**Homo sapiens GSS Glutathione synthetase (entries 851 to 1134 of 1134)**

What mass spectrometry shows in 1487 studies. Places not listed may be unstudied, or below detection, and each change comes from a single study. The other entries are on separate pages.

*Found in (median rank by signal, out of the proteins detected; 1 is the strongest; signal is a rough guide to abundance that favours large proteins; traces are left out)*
D283 Med cells — rank 4100 of 9600 (1 study)
iPSC-derived cardiac cells — rank 3500 of 6800 (1 study)
HEK293 Flp-In cells — rank 3900 of 8400 (1 study)
OV231 cells — rank 4400 of 7200 (1 study)
induced hepatocytes — rank 4100 of 5900 (1 study)

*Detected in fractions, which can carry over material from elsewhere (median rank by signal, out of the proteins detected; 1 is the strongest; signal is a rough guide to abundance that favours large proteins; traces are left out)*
LS1034 cells, culture medium — rank 94 of 5700 (1 study)
hippocampus, RIPA buffer extract — rank 120 of 4200 (1 study)
hippocampus, lysis buffer extract — rank 120 of 4300 (1 study)
lens, urea-insoluble fraction — rank 47 of 400 (1 study)
colorectal cancer cell lines, culture medium — rank 150 of 4100 (1 study)
lung cancer cell lines, culture medium — rank 160 of 4100 (1 study)
BxPC-3 cells, culture medium — rank 140 of 2600 (1 study)
SW480 cells, culture medium — rank 190 of 3700 (2 studies, 120 to 250)
HPDE H6c7 cells, culture medium — rank 75 of 510 (1 study)
MCF-7 cells, culture medium — rank 81 of 580 (1 study)
Huh7 cells, culture medium — rank 130 of 1400 (1 study)
pancreatic ductal adenocarcinoma cells, secretome — rank 200 of 3100 (1 study)
HBEC34-KT cells, culture medium — rank 130 of 1400 (1 study)
bronchoalveolar lavage fluid, depleted of abundant proteins — rank 130 of 1200 (2 studies, 100 to 160)
RKO cells, culture medium — rank 180 of 2200 (1 study)
KM12L4a cells, culture medium — rank 220 of 2700 (1 study)
glioblastoma cells, culture medium — rank 200 of 2300 (2 studies, 180 to 220)
MIA PaCa-2 cells, soluble fraction — rank 190 of 2000 (1 study)
blood, depleted of abundant proteins — rank 120 of 710 (1 study)
brain microvascular endothelial cells, culture medium — rank 190 of 1700 (1 study)
HCC4018 cells, culture medium — rank 180 of 1500 (1 study)
retina, lysis buffer extract — rank 310 of 4400 (1 study)
cancer-associated fibroblasts, culture medium — rank 300 of 4100 (1 study)
MHCC97L cells, culture medium — rank 160 of 1100 (1 study)
pancreatic cancer cell lines, culture medium — rank 300 of 4100 (1 study)
nasal epithelial cells, mucus — rank 300 of 4000 (1 study)
DiFi cells, supermeres — rank 160 of 1100 (2 studies, 70 to 240)
bronchial epithelial cells, mucus — rank 300 of 4000 (1 study)
MDA-MB-231 cells, culture medium — rank 260 of 2700 (3 studies, 170 to 320)
IMR-90 cells, soluble fraction — rank 440 of 7100 (1 study)
fibroblasts, cytosol (Homo sapiens with Murine respirovirus) — rank 420 of 5900 (1 study)
Caco-2 cells, culture medium — rank 260 of 2200 (1 study)
fibroblasts, cytosol — rank 440 of 6100 (1 study)
endometrial stromal cells, culture medium — rank 140 of 620 (1 study)
mesenchymal stromal cells, extracellular vesicles — rank 270 of 2200 (1 study)
K562 cells, NP-40-soluble fraction — rank 450 of 5400 (1 study)
HaCaT cells, culture medium — rank 210 of 1100 (1 study)
PANC-1 cells, culture medium — rank 340 of 2800 (1 study)
Brodmann area 39 cortex, sarkosyl-insoluble fraction — rank 220 of 1200 (1 study)
HPDE cells, culture medium — rank 290 of 2000 (1 study)
NCI-H2081 cells, culture medium — rank 250 of 1400 (1 study)
H1650 cells, culture medium — rank 180 of 730 (1 study)
seminal plasma, extracellular vesicles — rank 310 of 2200 (1 study)
H1703 cells, culture medium — rank 220 of 1100 (1 study)
A431 cells, culture medium — rank 250 of 1100 (1 study)
fibroblasts, culture medium — rank 310 of 1700 (1 study)
MDA-MB-231 cells, cytosol — rank 480 of 4200 (1 study)
3D bone model, culture medium — rank 350 of 2300 (1 study)
HT-29 cells, culture medium — rank 350 of 2200 (1 study)
bone marrow mesenchymal stromal cells, culture medium — rank 340 of 1900 (1 study)
LoVo cells, culture medium — rank 360 of 2100 (1 study)
hemodialysis filter membrane eluate, eluate — rank 260 of 1000 (1 study)
LNCaP cells, extracellular vesicles — rank 510 of 3800 (1 study)
MDA-MB-468 cells, culture medium — rank 400 of 2400 (1 study)
cerebral cortex, synaptoneurosomes — rank 610 of 5400 (1 study)
white matter, extracellular vesicles — rank 490 of 3500 (1 study)
MIA PaCa-2 cells, culture medium — rank 430 of 2600 (2 studies, 420 to 440)
SW1573 cells, culture medium — rank 270 of 970 (1 study)
myotubes, culture medium — rank 440 of 2500 (1 study)
HNSCC cell lines, culture medium — rank 490 of 3000 (1 study)
Huh7 cells, cytoplasm — rank 690 of 5700 (1 study)
retina, RIPA buffer extract — rank 620 of 4600 (1 study)
AsPC-1 cells, culture medium — rank 350 of 1300 (1 study)
HEK293F cells, cytoplasm — rank 740 of 5700 (1 study)
COLO 205 cells, culture medium — rank 460 of 2200 (1 study)
HCT116 cells, cytoplasm — rank 530 of 3000 (2 studies, 400 to 660)
MCF-7 cells, extracellular vesicles — rank 440 of 2000 (1 study)
HCT116 cells, culture medium — rank 480 of 2400 (2 studies, 380 to 590)
HEK293 cells, culture medium — rank 500 of 2500 (1 study)
blood plasma, depleted of abundant proteins — rank 440 of 1900 (4 studies, 230 to 500)
OMM2.5 cells, extracellular vesicles — rank 400 of 1600 (1 study)
HUVEC, culture medium — rank 570 of 3100 (1 study)
pancreatic stellate cells, culture medium — rank 470 of 2100 (1 study)
cerebrospinal fluid, bead-enriched fraction — rank 410 of 1500 (1 study)
keratinocytes, culture medium — rank 400 of 1400 (2 studies, 330 to 460)
stem cells from human exfoliated deciduous teeth, culture medium — rank 500 of 2100 (1 study)
U937 cells, culture medium — rank 500 of 2100 (1 study)
adipocytes, culture medium — rank 440 of 1600 (1 study)
SW480 cells, extracellular vesicles — rank 500 of 2000 (1 study)
dental pulp stem cells, culture medium — rank 540 of 2300 (1 study)
frontal cortex, aggregate-depleted supernatant — rank 440 of 1500 (1 study)
WI-26 fibroblasts, culture medium — rank 500 of 2000 (1 study)
MEG-01 cells, secretome — rank 560 of 2300 (1 study)
colorectal cancer organoids, culture medium — rank 710 of 3700 (1 study)
HT-29 cells, extracellular vesicles — rank 560 of 2300 (1 study)
ASC52telo cells, extracellular vesicles — rank 720 of 3700 (1 study)
angular gyrus, sarkosyl-insoluble fraction — rank 1000 of 7500 (1 study)
HEK293 cells, soluble fraction — rank 790 of 4300 (1 study)
amniotic fluid, extracellular vesicles — rank 770 of 4100 (2 studies, 750 to 790)
spinal cord, synaptoneurosomes — rank 900 of 5500 (1 study)
Jurkat cells, extracellular vesicles — rank 830 of 4600 (1 study)
platelets, secretome — rank 540 of 1900 (1 study)
MDA-MB-231 cells, extracellular vesicles — rank 520 of 1800 (1 study)
engineered vascular tissue, soluble extract — rank 1200 of 8100 (1 study)
SUIT-2 cells, culture medium — rank 560 of 1900 (1 study)
MDA-MB-231 cells, sheddome supernatant — rank 590 of 2100 (1 study)
iPSC-derived astrocytes, extracellular vesicles — rank 790 of 3600 (1 study)
foreskin fibroblasts, cytoplasm — rank 1100 of 5900 (1 study)
HEK293F cells, cytosol — rank 780 of 2900 (1 study)
MOLM-14 cells, extracellular vesicles — rank 790 of 2800 (1 study)
iPSC-derived astrocytes, culture medium — rank 850 of 3100 (1 study)
iPSC-derived astrocytes, extracellular vesicles (Homo sapiens with JC polyomavirus) — rank 1000 of 3600 (1 study)
angular gyrus, Sarkosyl-soluble fraction — rank 1100 of 4000 (1 study)
BEAS-2B cells, cytoplasm — rank 1100 of 3800 (1 study)
PC-3 cells, extracellular vesicles — rank 1100 of 3600 (1 study)
HEK293T cells, microsomes — rank 1700 of 6400 (1 study)
A549 cells, late endosomes (Homo sapiens with Influenza A virus) — rank 2100 of 7200 (1 study)

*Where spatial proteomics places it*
cytosol — U2OS cells, Flp-In 293 cells, HFFF2 cells, HEK293 cells, SGBS preadipocytes, THP-1 cells, CFBE41o- cells, A549 cells

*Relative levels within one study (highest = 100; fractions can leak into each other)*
HCC70 cells 100, SK-BR-3 cells 76, HCC1937 cells 73, LCC2 cells 65, down to HCC1187 cells 46
HCC1419 cells 100, BT-20 cells 93, T47D cells 73, MDA-MB-157 cells 59, down to SUM149PT cells 42
foreskin fibroblasts 100, embryoid bodies 69, induced pluripotent stem cells 45
HT-29 cells 100, RKO cells 86, induced pluripotent stem cells 37
foreskin fibroblasts 100, embryoid bodies 59, embryonic stem cells 44
BT-20 cells 100, T47D cells 49, HCC1937 cells 24, MCF7 cells 16, down to MDA-MB-415 cells 14
HEL92.1.7 cells 100, ME-1 cells 68, PL-21 cells 57, MM1 cells 49, down to HL-60 cells 11
SK-MEL-3 cells 100, SK-MEL-1 cells 91, SH-4 cells 69, A375 cells 65, down to RPMI-7951 cells 33
COG-LL-394h cells 100, RPMI-8402 cells 83, DND-41 cells 82, TALL-104 cells 77, down to TANOUE cells 36
COR-L24 cells 100, TT cells 82, SU.86.86 cells 43, KYSE-270 cells 40
Hs 766T cells 100, AsPC-1 cells 91, MIA PaCa-2 cells 51, PL45 cells 43
HFE cells 100, MKN cells 70, NUGC cells 34
CAL-33 cells 100, SK-N-AS cells 52, HEK293T cells 35, Jurkat cells 30
U2OS cells 100, HCT116 cells 92, RPE1 cells 69, HEK293T cells 54
PLC/PRF/5 cells 100, HepG2 cells 94, Huh7 cells 84, HuH-1 cells 71, down to HLE cells 50
NCI-H2030 cells 100, K562 cells 53, SK-MEL-2 cells 48, A431 cells 45, down to SK-MEL-147 cells 18
AsPC-1 cells 100, SW1990 cells 78, MIA PaCa-2 cells 62, HPAC cells 51, down to PANC-1 cells 38
PLC/PRF/5 cells 100, HepG2 cells 95, Huh7 cells 85, HuH-1 cells 72, down to PH5CH-LTm cells 49
OVSAHO cells 100, KURAMOCHI cells 97, JHOC-5 cells 56, IGROV1 cells 48, down to NIH:OVCAR-3 cells 23
red blood cells 100, reticulocytes 50, bone marrow reticulocytes 32
fractions of neural stem cells: cytosol 100, whole 82, nucleus 13
K562 cells 100, MOLM-16 cells 79, NOMO-1 cells 25
MDA-MB-231 cells 100, BT-549 cells 47, MCF10A cells 32
fractions of HEK293T cells: whole 100, microsomes 57, SEC61b-positive ER membrane vesicles 43
fractions of MDA-MB-231 cells: large extracellular vesicles 100, blebbisomes 49, motile vesicles 48, small extracellular vesicles 18

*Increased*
human 22Rv1 prostate cancer cells | PeS-9 (4 µM, 48 h) vs DMSO vehicle | 1.5x (n=3)
human A549 lung carcinoma cells (lysate) | actinomycin D + nutlin-3a vs untreated | 3x (n=3)
human A549 lung adenocarcinoma cells | bleomycin (60 ug/mL, 72 h) vs DMSO control | 1.7x (n=5)
primary B cells isolated from human peripheral blood and cultured | EBV infection (7 days) vs uninfected | 1.3x (n=3)
primary B cells isolated from human peripheral blood and cultured | EBV infection (28 days) vs uninfected | 1.4x (n=3)
chromatin fraction of human BLaER1 cells | 24 h after induction vs uninduced, both DMSO vehicle | 1.6x (n=3)
blood plasma fractions of elderly patients after depletion of abundant proteins | activated platelet-rich plasma vs platelet-poor plasma | 3.3x (n=32)
human BT-549 breast cancer cells vs human MCF-10A breast epithelial cells | BT-549 triple-negative breast cancer cells vs non-tumorigenic MCF-10A cells | 1.5x (n=9)
human Calu-3 cells | SARS-CoV-2 infection (24 h) vs mock | 1.9x (n=3)
engineered cardiac microtissues from human embryonic stem cell-derived cardiomyocytes and fibroblasts | hESC-macrophage engraftment vs no macrophages, day 3 | 1.6x (n=7)
human cerebral organoids derived from stem cells | day 25 vs day 0 of differentiation | 1.4x (n=4)
human cerebral organoids derived from stem cells | day 43 vs day 0 of differentiation | 1.4x (n=4)
human cerebral organoids derived from stem cells | day 70 vs day 0 of differentiation | 1.4x (n=4)
human cerebral organoids derived from stem cells | day 120 vs day 0 of differentiation | 1.7x (n=4)
10-week cortical organoids differentiated from human induced pluripotent stem cells vs human induced pluripotent stem cells (UCLiOO017-A-1 line) | cortical organoids (IDMA medium) vs undifferentiated iPSCs | 2.1x (n=3)
conditioned medium of human DiFi colorectal cancer cells | 3D bioreactor vs 2D plate culture, supermeres | 2.4x (n=3)
embryoid bodies differentiated from human hi12 iPSCs vs human hi12 induced pluripotent stem cells | embryoid bodies vs iPSCs | 1.5x (n=3)
embryoid bodies differentiated from human HS980 embryonic stem cells vs human HS980 embryonic stem cells | embryoid body differentiation vs undifferentiated stem cells | 1.3x (n=3)
human GSC456 glioblastoma stem cells | YRDC knockdown vs control knockdown, both in high threonine medium | 1.4x (n=4)
human HCC827 lung adenocarcinoma cells | gefitinib-resistant HCC827/GR vs parental HCC827 | 2x (n=3)
human HEK293T cells | cysteine-free medium vs complete medium (24 h) | 1.5x (n=4)
human induced pluripotent stem cells undergoing hepatogenic differentiation | day 12 of hepatogenic differentiation vs day 0 undifferentiated | 1.7x (n=4)
human induced pluripotent stem cells undergoing hepatogenic differentiation | day 12 of HC3X differentiation vs day 0 undifferentiated | 2.5x (n=4)
human induced pluripotent stem cells undergoing hepatogenic differentiation | day 20 of HC3X differentiation vs day 0 undifferentiated | 2.9x (n=4)
human HT29 colorectal cancer cells | PHD2 and GSTP1 double knockout vs control | 1.6x (n=3)
human HT-29 colorectal adenocarcinoma cells | 25 µM mitragynine (24 h) vs DMSO vehicle | 3.2x (n=5)
human hTERT RPE-1 retinal pigment epithelial cells | ionizing radiation-induced senescence vs proliferating cells | 2x (n=4)
human Huh7.5 hepatoma cells transduced with lentivirus | Zika virus infection vs mock, in empty-vector control cells | 2.4x (n=4)
human Huh7.5 hepatoma cells transduced with lentivirus | dengue virus 2 infection vs mock, in empty-vector control cells | 2.1x (n=5)
human imBMEP-A immortalized bone marrow erythroid progenitor cells | day 7 vs day 0 of differentiation | 1.6x (n=8)
proliferative early-passage human IMR90 lung fibroblasts | Inflachromene (5 days) vs untreated | 1.8x (n=3)
human hiPSC-derived Ngn2-induced neurons vs human hiPSCs | Ngn2-induced neurons (18 days) vs hiPSCs | 1.7x (n=2)
human iPSC-derived NGN2-induced glutamatergic neurons | differentiation time point 10 vs time point 1 | 2.1x (n=2)
H9 human embryonic stem cells differentiating into induced neurons by NGN2 induction | day 4 vs day 0 of neuronal differentiation | 1.6x (n=2)
H9 human embryonic stem cells differentiating into induced neurons by NGN2 induction | day 6 vs day 0 of neuronal differentiation | 1.4x (n=2)
H9 human embryonic stem cells differentiating into induced neurons by NGN2 induction | day 8 vs day 0 of neuronal differentiation | 1.5x (n=2)
H9 human embryonic stem cells differentiating into induced neurons by NGN2 induction | day 10 vs day 0 of neuronal differentiation | 1.6x (n=2)
H9 human embryonic stem cells differentiating into induced neurons by NGN2 induction | day 12 vs day 0 of neuronal differentiation | 1.5x (n=2)
human iPSC-derived NGN2-induced glial-free excitatory neurons (igNeurons) differentiated from iPSCs | day 40 neurons vs undifferentiated iPSCs | 2.2x (n=3)
human iPSC-derived cells carrying doxycycline-inducible NGN2, cultured feeder-free | day 7 of neuronal induction vs undifferentiated iPSCs | 1.7x (n=3)
human iPSC-derived endothelial cells vs human induced pluripotent stem cells | iPSC-derived endothelial cells (day 21) vs undifferentiated iPSCs | 1.9x (n=3)
human induced pluripotent stem cells differentiated into keratinocytes in culture | day 17 of differentiation vs day 0 | 1.9x (n=5)
human KOLF2.1J iPSCs differentiated into neurons in culture | day 21 of neuronal differentiation vs undifferentiated iPSCs | 1.6x (n=5)
human KOLF2.1J iPSCs differentiated into neurons in culture | day 28 of neuronal differentiation vs undifferentiated iPSCs | 1.7x (n=5)
human jejunal enteroids derived from adult stem cells | apical-out suspension culture vs Matrigel culture, both in differentiation medium for 6 days | 1.6x (n=4)
lysosomes isolated by Lyso-IP from human K562 CRISPRi cells (total lysosomal extract) | ATP6V1E1 knockdown vs non-targeting control | 1.8x (n=3)
surgically resected lung tissue from lung adenocarcinoma patients | lung adenocarcinoma vs matched adjacent normal lung | 2.2x (n=22)
human MCF7 breast cancer cells | STARD7 shRNA knockdown vs control shRNA | 1.6x (n=3)
human MCF7 breast cancer cells | long-term estrogen-deprived (LTED) vs parental, both serum-starved and unstimulated | 1.5x (n=3)
human MCF7 breast cancer cells | long-term estrogen deprivation vs parental regular medium | 1.7x (n=3)
human MDA-MB-231 triple-negative breast cancer cells | cisplatin-resistant vs cisplatin-sensitive | 1.7x (n=3)
human MDA-MB-231 breast cancer cells | palbociclib (7 days) vs DMSO, in serum-containing medium | 1.6x (n=2)
human MDA-MB-231 breast cancer cells | palbociclib (7 days) vs DMSO, serum-free medium for the last 24 h | 1.6x (n=3)
serum-free culture medium of human MDA-MB-231 breast cancer cells | palbociclib (7 days) vs DMSO | 1.6x (n=3)
human MDA-MB-231 breast cancer cells vs human MCF-10A breast epithelial cells | MDA-MB-231 triple-negative breast cancer cells vs non-tumorigenic MCF-10A cells | 3.2x (n=9)
WHO grade I meningioma tumour tissue from patients | formalin-fixed paraffin-embedded vs fresh frozen preservation | 1.6x (n=8)
human MHH-ES-1 Ewing sarcoma cells with doxycycline-inducible EWSR1-FLI1 shRNA | doxycycline-induced EWSR1-FLI1 knockdown vs untreated | 1.6x (n=3)
neural progenitor cells differentiated from human induced pluripotent stem cells vs human induced pluripotent stem cells | neural progenitor cells vs pluripotent stem cells | 2.1x (n=6)
3D neural stem cell spheroids derived from human SBAD2 iPSCs by neural induction vs human SBAD2 induced pluripotent stem cells | day 21 neural stem cells vs day 0 iPSCs | 3.7x (n=5)
formalin-fixed paraffin-embedded pancreas tissue from people | acinar cell carcinoma vs normal | 1.9x (n=9)
formalin-fixed paraffin-embedded pancreas tissue from people | pancreatoblastoma vs normal | 2.5x (n=9)
formalin-fixed paraffin-embedded pancreas tissue from people | pancreatic ductal adenocarcinoma vs normal | 2.4x (n=9)
pancreatic cells differentiated in vitro from human embryonic stem cell line HUES8 | day 59 duct-like organoids vs day 13 pancreatic progenitors | 1.6x (n=3)
human PaTu-8902 pancreatic cancer cells | 5 uM brequinar (7 days) vs DMSO | 1.6x (n=3)
human RC-K8 lymphoma cell clones | ZNF217 knockout vs wild type | 1.5x (n=4)
human erythrocytes isolated from peripheral blood vs human circulating reticulocytes isolated from peripheral blood | erythrocytes vs circulating reticulocytes | 2.1x (n=4)
human ReNcell neural stem cells differentiated into neurons | day 8 vs day 0 of neuronal induction, 2D culture | 1.5x (n=2)
human ReNcell neural stem cells differentiated into neurons | day 18 vs day 0 of neuronal induction, 2D culture | 1.7x (n=2)
human RPE1 cells arrested in G1 with palbociclib | enlarged cells vs contact-inhibited cells, both in palbociclib for 6 days | 1.3x (n=3)
human SEM B-cell acute lymphoblastic leukemia cells carrying an auxin-inducible degron on CTCF | CTCF degradation by IAA (48 h) vs untreated | 1.5x (n=3)
human SH-SY5Y neuroblastoma cells | differentiated vs undifferentiated, wild type | 2.2x (n=3)
human SH-SY5Y neuroblastoma cells | differentiation for 10 days vs undifferentiated, wild type | 1.5x (n=3)
skin tape strips from adults with moderate-to-severe atopic dermatitis, abrocitinib arm | abrocitinib 4 weeks vs before treatment, lesional skin | 3.1x (n=11)
human pluripotent stem cells differentiating into cerebral organoids | 8 days vs 0 min of differentiation | 1.4x (n=4)
human SW620 colorectal adenocarcinoma cells vs human SW480 colorectal adenocarcinoma cells | SW620 vs SW480 cells | 1.4x (n=3)
tear fluid collected on Schirmer strips from human adults | Sjögren's syndrome dry eye vs healthy subjects | 1.9x (n=6)
post-mortem middle temporal lobe grey matter from human donors | early-onset Alzheimer's disease vs age-matched cognitively unimpaired younger controls | 2.1x (n=11)
formalin-fixed paraffin-embedded testis biopsies from men with azoospermia | hypospermatogenesis vs obstructive azoospermia with normal spermatogenesis | 4.2x (n=9)
formalin-fixed paraffin-embedded testis biopsies from men with azoospermia | Sertoli cell only syndrome vs obstructive azoospermia with normal spermatogenesis | 5.3x (n=9)
culture supernatant of human THP-1 cells | TNF plus cycloheximide (24 h) vs before treatment | 1.6x (n=4)
PMA-differentiated human THP-1 macrophages vs human THP-1 cells | PMA-differentiated M0 macrophages vs undifferentiated THP-1 monocytes | 1.8x (n=3)
urine of adult people | CKD stage 3 vs healthy controls | 27x (n=6)
urine of adult people | CKD stage 5 vs healthy controls | 16x (n=6)
tissue-engineered human veins | reconditioning with whole blood vs decellularized | 3x (n=15)
human WERI-RB1 retinoblastoma cells | etoposide-resistant WERI-ETOR vs parental WERI-RB1 | 2.1x (n=5)

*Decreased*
extracellular vesicles isolated from human amniotic fluid | term vs second trimester gestation | 2x (n=6)
primary human brain astrocytes cultured from healthy cortical tissue | HIV-1 and SARS-CoV-2 co-infection vs mock | 1.4x (n=3)
human bone marrow-derived mesenchymal stromal cells expanded in culture | adipogenic differentiation (14 days) vs undifferentiated | 2.1x (n=5)
human C3A hepatocellular carcinoma cells | 3D culture vs 2D culture | 1.6x (n=3)
pan-cytokeratin-positive keratinocytes laser-microdissected from FFPE skin biopsies of people | toxic epidermal necrolysis vs healthy skin | 1.8x (n=5)
human HCT116 colorectal cancer cells | BRG1 knockout after 8 months vs early time point | 1.3x (n=2)
human HFFF-TERT fibroblasts | MG132 (from 2 h after infection) vs no MG132, in vaccinia virus infection at 12 h | 1.5x (n=3)
human HMC3 microglial cells | Torin2 (24 h) vs DMSO | 1.6x (n=3)
human induced pluripotent stem cells 201B7 vs human dermal fibroblasts HDF1388 in culture | iPSC 201B7 vs parental dermal fibroblasts | 2.3x (n=3)
human Ff-I01 iPSCs differentiated into hepatocyte-like cells in 2D culture | day 17 of differentiation vs day 0 iPSCs | 1.6x (n=2)
liver tissue from patients with hepatocellular carcinoma | hepatocellular carcinoma tumor vs adjacent non-tumor tissue | 1.7x (n=124)
immune cell-depleted cell pellets (tumor, hepatocyte and stromal cells) from liver tissue of patients with hepatocellular carcinoma | hepatocellular carcinoma tumor vs adjacent non-tumorous liver | 2x (n=29)
human MCF7 breast cancer cells | tamoxifen-resistant (TAMR) vs parental, both serum-starved and unstimulated | 1.7x (n=3)
full-thickness skin biopsies from leg wounds of healthy older adults | 7 days after wounding vs 1 day after wounding | 1.6x (n=14)
human SW620 colorectal cancer cells | oxaliplatin vs untreated, both with scramble siRNA | 2.3x (n=3)
human SW620 colorectal cancer cells | oxaliplatin vs untreated, both with OGT knockdown | 1.7x (n=3)
in vitro stimulated primary human T cells | chronic vs acute stimulation at day 6 | 1.6x (n=3)

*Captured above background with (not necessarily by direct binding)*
RIME pull-downs from human 42D enzalutamide-resistant prostate cancer cells | ARNTL pull-down vs IgG, enzalutamide-resistant 42D cells | 48x (n=4)
GFP-Trap pull-downs from human HEK293 Flp-In T-REx cells | ATP5MG-tFT pull-down vs ILE-Deg-tFT pull-down | quantified only in ATP5MG-tFT (n=4)
acyl-biotin exchange streptavidin pull-downs from human HEK293 cells | hydroxylamine-treated (S-palmitoylated protein enrichment) vs no hydroxylamine control | quantified only in hydroxylamine (n=4)
human L3.6pl pancreatic cancer cells | 3D spheroids (tumor-initiating cell enriched) vs 2D culture | 1.4x (n=2)
RIME pull-downs from human LNCaP prostate cancer cells | ARNTL pull-down vs IgG, cells in FBS | 42x (n=4)
RIME pull-downs from human LNCaP prostate cancer cells | ARNTL pull-down vs IgG, cells treated with enzalutamide for 48 h | 31x (n=4)

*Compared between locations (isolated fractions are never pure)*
Homo sapiens A549 cells | late vs early endosomes, infected without amphotericin B | 2.8x higher (n=3)
Homo sapiens blood plasma | extracellular vesicles vs neat plasma | 3.1x lower (n=2, technical repeats)
extracellular vesicles isolated by density gradient from postmortem brain tissue of individuals with Alzheimer's disease | density fraction 4 (endo-lysosomal-enriched EVs) vs fraction 1 (plasma membrane-enriched EVs) | 2.1x lower (n=8)
extracellular vesicles isolated by density gradient from postmortem brain tissue of individuals with Alzheimer's disease | density fraction 7 (mitochondria-enriched EVs) vs fraction 4 (endo-lysosomal-enriched EVs) | 1.7x lower (n=8)
extracellular vesicles isolated by density gradient from postmortem brain tissue of individuals with Alzheimer's disease | density fraction 8 vs fraction 1 | 3.1x lower (n=5)
washed milk fat globules from human breast milk | milk fat globule membrane fraction vs intact milk fat globules | 4.1x lower (n=12)
Homo sapiens culture medium | CAF secretome vs colorectal cancer cell secretome | 1.5x lower (n=9)
Homo sapiens CD4+ T cells | nucleus vs cytosol, resting cells | 4x lower (n=3)
Homo sapiens CD4+ T cells | membrane/organelle fraction vs cytosol, resting cells | 3.4x lower (n=3)
Homo sapiens | CD8+ T cells vs B cells | 3x higher (n=4)
cortical brain tissue of healthy adult humans | isolated cerebral vessels vs bulk cortical tissue | 2.1x lower (n=4)
conditioned medium of human DiFi colorectal cancer cells | exomeres vs extracellular vesicle pellet, 2D culture | quantified only in Exomere 2D (n=3)
conditioned medium of human DiFi colorectal cancer cells | supermeres vs extracellular vesicle pellet, 2D culture | quantified only in Supermere 2D (n=3)
Homo sapiens | embryonic stem cells vs foreskin fibroblasts | 2x lower (n=3)
Homo sapiens | fibroblasts vs iPSCs | 2.2x higher (n=3)
Homo sapiens | foreskin fibroblasts vs H9 embryonic stem cells | 1.7x higher (n=3)
Homo sapiens | foreskin fibroblasts vs HS980 embryonic stem cells | 2.3x higher (n=3)
Homo sapiens foreskin fibroblasts | nuclear vs cytoplasmic fraction, mock-infected | 7.3x lower (n=3)
FFPE IDH-wild-type glioblastoma tissue sections | yellow vs red HAVOC partition | 1.7x higher (n=3)
Homo sapiens HEK293F cells | nuclear fraction vs cytoplasmic fraction | 11x lower (n=4)
human HEK293T cells expressing cleavable epitope-tagged REEP5 | microsomes vs cell lysate | 1.4x lower (n=3)
human HEK293T cells expressing cleavable epitope-tagged SEC61b | microsomes vs cell lysate | 1.7x lower (n=3)
Homo sapiens | HepG2 cells vs PH5CH hepatocytes | 1.6x higher (n=3)
Homo sapiens | HT-29 cells vs iPSCs | 2.7x higher (n=3)
Homo sapiens | Huh-7 Lunet hepatoma cells vs HEK293 cells | 2.2x higher (n=4)
Homo sapiens | HUVECs vs iPSCs | 2.7x higher (n=3)
Homo sapiens | KURAMOCHI vs NIHOVCAR3 cells | 3.8x higher (n=6)
Homo sapiens | KURAMOCHI vs CAOV3 cells | 3x higher (n=6)
extracellular vesicles from human MDA-MB-231 breast cancer cells | MoVes vs small EVs | 2.7x higher (n=3)
human neural stem cells | nucleus vs whole cell input | 5.4x lower (n=4)
human neural stem cells | nucleus vs cytosol | 7x lower (n=4)
Homo sapiens | PC3 vs 22RV1 cells, both vehicle controls in full medium | 2x higher (n=2)
Homo sapiens | RKO cells vs iPSCs | 2.3x higher (n=3)
Homo sapiens | SCC-25 cells vs HSC-6 cells | 4.2x lower (n=3)
Homo sapiens | whole adipose tissue vs stromal vascular fraction | 1.5x higher (n=7)

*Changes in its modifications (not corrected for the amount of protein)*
S415 phosphorylation (P48637): human cardiac myocytes (HCM) in culture | 10% serum (10 min) vs untreated | 1.6x lower (n=4)
S415 phosphorylation (P48637): human RPE1 epithelial cells | DYRK1B-SFB overexpression (doxycycline, 36 h) vs DYRK1B control line | 2.3x higher (n=2)
S415 phosphorylation (P48637): differentiated human SGBS adipocytes at day 12 vs human SGBS preadipocytes | differentiated adipocytes (solvent) vs preadipocytes | 3.9x lower (n=4)